# SET nuclear proto-oncogene b (setb), Danio rerio

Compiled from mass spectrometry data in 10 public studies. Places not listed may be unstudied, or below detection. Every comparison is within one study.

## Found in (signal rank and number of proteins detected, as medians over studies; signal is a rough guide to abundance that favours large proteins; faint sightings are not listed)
- PAC2 cells [no. 170 of 6400 (1 study)]
- larval trunk [no. 360 of 5700 (1 study)]
- larva [no. 310 of 3700 (2 studies, 300 to 320)]
- testis [no. 200 of 1100 (1 study)]
- atrium [no. 550 of 5300 (1 study)]
- ventricle [no. 540 of 5000 (1 study)]
- endothelial cells [no. 380 of 2000 (1 study)]
- sperm [no. 910 of 4700 (1 study)]
- liver [no. 430 of 700 (1 study)]
- tectum and habenula [no. 470 of 720 (1 study)]
- eye [no. 1000 of 2700 (1 study)]